## Salmo salar DOPD (D-dopachrome decarboxylase)

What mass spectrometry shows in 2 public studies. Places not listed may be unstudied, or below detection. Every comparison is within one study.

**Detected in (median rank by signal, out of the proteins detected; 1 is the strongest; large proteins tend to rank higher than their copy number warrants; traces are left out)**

- foodcrust  no. 76 of 190 (1 study)
- cerebellum  no. 4600 of 9300 (1 study)
- medulla oblongata  no. 4700 of 9100 (1 study)
- optic tectum  no. 5000 of 9400 (1 study)
- telencephalon  no. 5400 of 9700 (1 study)
- pituitary gland  no. 5400 of 9400 (1 study)